TCPQ (T-complex protein 1 subunit theta), Salmo salar

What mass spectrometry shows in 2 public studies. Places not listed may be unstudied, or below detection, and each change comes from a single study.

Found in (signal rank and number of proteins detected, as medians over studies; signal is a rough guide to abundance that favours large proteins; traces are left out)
• pituitary gland — no. 81 of 9400 (1 study)
• telencephalon — no. 150 of 9700 (1 study)
• medulla oblongata — no. 160 of 9100 (1 study)
• cerebellum — no. 190 of 9300 (1 study)
• optic tectum — no. 200 of 9400 (1 study)
• skin mucus — no. 300 of 860 (1 study)